Title: SLC12A9 – Solute carrier family 12 member 9, Homo sapiens (entries 1 to 204 of 408)

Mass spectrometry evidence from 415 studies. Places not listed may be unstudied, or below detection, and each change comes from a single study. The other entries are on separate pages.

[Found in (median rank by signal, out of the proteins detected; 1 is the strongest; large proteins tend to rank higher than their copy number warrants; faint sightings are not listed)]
- hepatocyte-like cells; rank 420 of 3300 (1 study)
- bronchoalveolar lavage fluid; rank 910 of 4600 (1 study)
- iPSC-derived macrophages; rank 1200 of 5300 (3 studies, 480 to 1500)
- proximal tubular epithelial cells; rank 1400 of 6400 (1 study)
- pancreatic stellate cells; rank 1200 of 4200 (1 study)
- hepatic progenitor cells; rank 1100 of 3400 (1 study)
- iris; rank 1000 of 2800 (1 study)
- valve interstitial cells; rank 1900 of 7600 (1 study)
- NB4 cells; rank 1300 of 3800 (1 study)
- pancreatic stroma; rank 1600 of 5300 (1 study)
- jejunal enteroids; rank 1900 of 6700 (1 study)
- mature monocyte-derived dendritic cells (Homo sapiens with human herpesvirus 2); rank 1500 of 3800 (1 study)
- LGG275 astrocytoma cells; rank 1800 of 5300 (1 study)
- lung microvascular endothelial cells; rank 1700 of 4600 (1 study)
- liver sinusoidal endothelial cells; rank 2100 of 6800 (1 study)
- diffuse intrinsic pontine glioma cells; rank 1500 of 3300 (1 study)
- macrophages; rank 1600 of 3900 (1 study)
- glioblastoma cells; rank 2200 of 6800 (4 studies, 1400 to 4400)
- bone marrow plasma cells; rank 1700 of 3900 (1 study)
- retinal pigment epithelium; rank 2200 of 7100 (1 study)
- blood outgrowth endothelial cells; rank 2400 of 8300 (1 study)
- monocytes; rank 1700 of 3900 (1 study)
- myospheres; rank 1400 of 2500 (1 study)
- monocyte-derived mature dendritic cells (Homo sapiens with Human alphaherpesvirus 2); rank 1700 of 3900 (1 study)
- intestine; rank 1400 of 2600 (1 study)
- exocrine pancreas parenchyma; rank 2100 of 5900 (1 study)
- cardiac endothelial cells; rank 2500 of 8400 (1 study)
- mature monocyte-derived dendritic cells (Homo sapiens with human herpesvirus 1); rank 1700 of 3800 (1 study)
- liver endothelial cells; rank 2600 of 8400 (1 study)
- aortic endothelial cells; rank 2700 of 8600 (1 study)
- monocyte-derived mature dendritic cells (Homo sapiens with Human alphaherpesvirus 1); rank 1800 of 3900 (1 study)
- BJ fibroblasts; rank 1500 of 2500 (1 study)
- kidney endothelial cells; rank 2700 of 8500 (1 study)
- HMC3 cells; rank 2700 of 8100 (2 studies, 2100 to 3200)
- lung endothelial cells; rank 2700 of 8500 (1 study)
- melanoma; rank 2600 of 7400 (2 studies, 2100 to 3100)
- mammary xenograft tumor (Homo sapiens with Mus musculus); rank 2800 of 8300 (1 study)
- hepatic stellate cells; rank 2500 of 6400 (1 study)
- cultured adipocytes; rank 2400 of 6000 (1 study)
- dermal fibroblasts; rank 2400 of 6100 (4 studies, 2100 to 4400)
- UPMM3 cells; rank 1800 of 3200 (1 study)
- iPSC-derived astrocytes; rank 2600 of 6800 (3 studies, 1200 to 2900)
- glioma stem cells; rank 2700 of 7000 (3 studies, 2200 to 5400)
- bile duct; rank 2200 of 4600 (1 study)
- SK-BR-3 cells; rank 2100 of 4400 (2 studies, 2100 to 2200)
- microglia; rank 2800 of 7200 (1 study)
- HUVEC; rank 3000 of 8500 (3 studies, 2800 to 3300)
- iPSC-derived neurons; rank 2900 of 8100 (3 studies, 2700 to 4200)
- monocyte-derived mature dendritic cells; rank 2000 of 3900 (1 study)
- substantia nigra; rank 2400 of 5200 (1 study)
- skeletal muscle myotubes; rank 1900 of 3400 (2 studies, 1700 to 2200)
- SaOS-2 cells; rank 2800 of 7000 (1 study)
- limbal epithelial stem cells; rank 2100 of 4100 (1 study)
- iPSC-derived cardiomyocytes; rank 3100 of 8800 (2 studies, 3100 to 3200)
- iPSC-derived endothelial cells; rank 2800 of 6700 (1 study)
- CHME3 cells; rank 2100 of 3800 (1 study)
- monocyte-derived macrophages; rank 2600 of 5700 (6 studies, 1700 to 3200)
- IMR-90 cells; rank 2900 of 7500 (1 study)
- kidney tubules; rank 2400 of 5000 (1 study)
- Huh7 cells (Homo sapiens with MERS coronavirus); rank 2800 of 6900 (1 study)
- cultured breast cell line; rank 2900 of 6900 (1 study)
- UPMD2 cells; rank 1900 of 3200 (1 study)
- pleura; rank 2600 of 5500 (1 study)
- mature monocyte-derived dendritic cells; rank 2100 of 3800 (1 study)
- PEO1 cells; rank 2800 of 6300 (1 study)
- COR-L24 cells; rank 3200 of 8500 (1 study)
- brain endothelial cells; rank 3300 of 8500 (1 study)
- skin tumor; rank 2900 of 6500 (1 study)
- U251 cells; rank 2400 of 4500 (2 studies, 1600 to 3200)
- iPSC-derived microglia; rank 2900 of 6700 (2 studies, 2400 to 3500)
- N/TERT-1 keratinocytes; rank 3000 of 6900 (1 study)
- endothelial colony forming cells; rank 3300 of 8300 (1 study)
- HEK293T cells (Homo sapiens with Severe acute respiratory syndrome coronavirus 2); rank 2600 of 5200 (1 study)
- keratinocytes; rank 2600 of 4900 (1 study)
- dermal microvascular endothelial cells; rank 3000 of 6700 (2 studies, 2800 to 3200)
- SK-MEL-239 cells; rank 2500 of 4700 (1 study)
- OE33 cells; rank 2700 of 5500 (1 study)
- pancreatic islets; rank 3100 of 6900 (1 study)
- urothelial tumor cells; rank 2300 of 3700 (1 study)
- H4 cells; rank 2700 of 5100 (1 study)
- MDA-MB-468 cells; rank 2900 of 6200 (4 studies, 2200 to 6000)
- astrocytes; rank 2800 of 5600 (1 study)
- neutrophils; rank 2700 of 5000 (1 study)
- UPMM2 cells; rank 2100 of 3000 (1 study)
- patient-derived tumoroids; rank 3100 of 6600 (1 study)
- Tig120 fibroblasts; rank 2200 of 3500 (1 study)
- medulloblastoma; rank 3500 of 8200 (1 study)
- OCI-Ly1 cells; rank 3400 of 7900 (1 study)
- UM-UC-3 cells; rank 2800 of 5200 (1 study)
- OE19 cells; rank 2200 of 3200 (1 study)
- medulloblastoma tumor; rank 3500 of 8300 (1 study)
- BT-549 cells; rank 3300 of 7000 (3 studies, 1700 to 4700)
- craniopharyngioma; rank 2400 of 3600 (1 study)
- urothelial tumoroids; rank 2400 of 3800 (1 study)
- kidney tubular epithelial cells; rank 3800 of 9200 (1 study)
- NCI-H660 cells; rank 3900 of 9500 (1 study)
- blood; rank 2300 of 3400 (1 study)
- coronary artery smooth muscle cells; rank 2500 of 3800 (1 study)
- blood neutrophils; rank 2700 of 4500 (3 studies, 2700 to 3100)
- lung; rank 3800 of 8800 (3 studies, 3600 to 3900)
- head and neck squamous cell carcinoma tumor; rank 3900 of 9200 (1 study)
- NB1 cells; rank 3700 of 8300 (2 studies, 3500 to 3900)
- Ishikawa cells; rank 3300 of 6800 (1 study)
- HEK293T cells; rank 3600 of 7800 (11 studies, middle half 3500 to 4500)
- AML cells; rank 3300 of 6600 (1 study)
- articular chondrocytes; rank 3500 of 7200 (1 study)
- pheochromocytoma cells; rank 2500 of 3600 (1 study)
- breast tumor; rank 2800 of 4600 (3 studies, 2600 to 3300)
- NCI-H929 cells; rank 3800 of 8500 (1 study)
- MV4-11 cells; rank 3500 of 7000 (4 studies, 2500 to 5000)
- kidney tubulointerstitium; rank 3400 of 6800 (1 study)
- THP-1 cells; rank 3200 of 5900 (7 studies, 2100 to 4800)
- T47D cells; rank 3300 of 6200 (2 studies, 3000 to 3500)
- induced neurons; rank 3400 of 6700 (4 studies, 1700 to 5500)
- SCaBER cells; rank 3100 of 5400 (1 study)
- lung adenocarcinoma cells; rank 3500 of 7100 (2 studies, 3200 to 3900)
- MCF7 and T47D cells; rank 3600 of 7400 (1 study)
- GAMG cells; rank 3500 of 7000 (2 studies, 2700 to 4300)
- PC-3 cells; rank 3600 of 7500 (3 studies, 1300 to 4900)
- pancreatic neuroendocrine neoplasm; rank 3500 of 7000 (1 study)
- Hs 578T cells; rank 3200 of 5800 (1 study)
- exocrine pancreas; rank 3500 of 6700 (1 study)
- MIA PaCa-2 cells; rank 3500 of 6900 (4 studies, 2100 to 3700)
- granulosa cells; rank 2900 of 4600 (1 study)
- aortic smooth muscle cells; rank 3100 of 5300 (1 study)
- KM12 cells; rank 3500 of 6700 (1 study)
- MCF-7 cells; rank 3600 of 7000 (14 studies, middle half 2300 to 4300)
- induced pluripotent stem cells; rank 3800 of 7800 (8 studies, middle half 3300 to 4200)
- THP-1 macrophages; rank 3100 of 5200 (4 studies, 2800 to 3400)
- MDA-MB-231 cells; rank 3500 of 6500 (8 studies, middle half 2300 to 3800)
- peripheral blood mononuclear cells; rank 3300 of 5900 (2 studies, 2900 to 3700)
- astrocytes (Homo sapiens with Severe acute respiratory syndrome coronavirus 2); rank 3200 of 5600 (1 study)
- hESC-derived organoids; rank 3700 of 7200 (1 study)
- iPSC-derived dopaminergic neurons; rank 4100 of 8800 (1 study)
- LNCaP AI cells; rank 3600 of 6700 (1 study)
- Caco-2 cells (Homo sapiens with Severe acute respiratory syndrome coronavirus 2); rank 3400 of 6100 (2 studies, 2600 to 4200)
- placenta barrier model; rank 3600 of 7000 (1 study)
- astrocytes (Homo sapiens with Human immunodeficiency virus 1 with Severe acute respiratory syndrome coronavirus 2); rank 3200 of 5600 (1 study)
- fibroblasts; rank 3700 of 7500 (2 studies, 3100 to 4400)
- organotypic epidermis; rank 3600 of 6700 (1 study)
- Ewing sarcoma cells; rank 3700 of 7300 (1 study)
- hTERT RPE-1 cells; rank 3900 of 7800 (2 studies, 3500 to 4300)
- low-grade serous ovarian carcinoma cell lines; rank 3200 of 5500 (1 study)
- 22Rv1 cells; rank 3500 of 6300 (4 studies, 2200 to 3800)
- bone marrow mesenchymal stem cells; rank 3300 of 5500 (2 studies, 1900 to 4600)
- LNCaP cells; rank 3500 of 6400 (4 studies, 2100 to 3900)
- trophoblast stem cells; rank 2900 of 4400 (1 study)
- gastric cancer cell lines; rank 3800 of 7500 (1 study)
- synovial fibroblasts; rank 3400 of 6000 (1 study)
- intermediate monocytes; rank 2900 of 4100 (1 study)
- GSC456 glioblastoma stem cells; rank 3700 of 7000 (1 study)
- PANC-1 cells; rank 4000 of 7800 (1 study)
- SUM159PT cells; rank 3500 of 6000 (2 studies, 2800 to 4200)
- differentiated neural progenitor cells; rank 3400 of 5900 (1 study)
- DKFZ-BT66 cells; rank 3400 of 5700 (1 study)
- A549-ACE2 cells (Homo sapiens with Severe acute respiratory syndrome coronavirus 2); rank 3600 of 6300 (1 study)
- pericytes; rank 3600 of 6500 (1 study)
- SW1463 cells; rank 4200 of 8600 (1 study)
- DAOY cells; rank 3500 of 5900 (2 studies, 3300 to 3600)
- brain; rank 3200 of 5100 (3 studies, 2400 to 3500)
- cholangiocytes; rank 3900 of 7500 (1 study)
- choroid plexus organoids; rank 3600 of 6300 (1 study)
- OVCAR-3 cells; rank 4200 of 8700 (2 studies, 3700 to 4700)
- SH-SY5Y cells; rank 4100 of 8000 (10 studies, middle half 3800 to 4800)
- brain microvascular endothelial cells; rank 3300 of 5300 (3 studies, 2500 to 4100)
- A549-ACE2 cells; rank 3600 of 6300 (1 study)
- cultured cancer cells; rank 4200 of 8300 (1 study)
- lentoid bodies; rank 4300 of 8700 (1 study)
- MDA-MB-231-LM2 cells; rank 3500 of 5600 (1 study)
- cancer-associated fibroblasts; rank 3800 of 6700 (2 studies, 3500 to 4100)
- gingival fibroblasts (Homo sapiens with Human alphaherpesvirus 1); rank 3400 of 5200 (1 study)
- Flp-In T-REx 293 cells; rank 4200 of 8300 (1 study)
- pericytes (Homo sapiens with Human immunodeficiency virus 1 with Severe acute respiratory syndrome coronavirus 2); rank 3800 of 6500 (1 study)
- BE(2)-C cells; rank 4000 of 7400 (1 study)
- WM239A cells; rank 4000 of 7200 (1 study)
- AsPC-1 cells; rank 3900 of 6700 (1 study)
- K562 cells; rank 4100 of 7500 (8 studies, middle half 3600 to 4600)
- CD4+ T cells; rank 4100 of 7700 (2 studies, 3900 to 4400)
- BT-20 cells; rank 4300 of 8100 (1 study)
- skin organoid epidermis; rank 4000 of 7100 (1 study)
- A-498 cells; rank 4100 of 7400 (1 study)
- skin fibroblasts; rank 4100 of 7300 (2 studies, 3600 to 4500)
- 1BR3-hTERT cells; rank 4100 of 7400 (1 study)
- KMS-34 cells; rank 3300 of 4700 (1 study)
- colorectal tumor; rank 4300 of 8000 (2 studies, 3500 to 5100)
- OV231 cells; rank 4100 of 7200 (1 study)
- pluripotent stem cells; rank 3600 of 5600 (1 study)
- HepG2 cells; rank 4400 of 8200 (9 studies, middle half 3100 to 4800)
- umbilical vein endothelial cells; rank 3700 of 5900 (2 studies, 3400 to 4000)
- QBI-293 cells; rank 4100 of 7000 (1 study)
- pericytes (Homo sapiens with Severe acute respiratory syndrome coronavirus 2); rank 3900 of 6500 (1 study)
- BT-474 cells; rank 4300 of 7700 (2 studies, 3600 to 5100)
- bone marrow mesenchymal stromal cells; rank 3800 of 5800 (1 study)
- embryonic stem cells; rank 4400 of 8100 (4 studies, 3800 to 5600)
- GP2d cells; rank 3900 of 6200 (1 study)
- induced hepatocytes; rank 3800 of 5900 (1 study)
- H441 cells; rank 4300 of 7600 (3 studies, 2100 to 4600)
- ovarian tumor; rank 4500 of 8100 (2 studies)
- RC-K8 cells; rank 4400 of 7800 (1 study)
- DKFZ-BT40 cells; rank 3800 of 5600 (1 study)
- D283 Med cells; rank 4900 of 9600 (1 study)
- jejunal mucosa; rank 4000 of 6400 (1 study)
- colon goblet cells; rank 4100 of 6800 (1 study)
- A375 cells; rank 4500 of 8000 (2 studies, 3600 to 5400)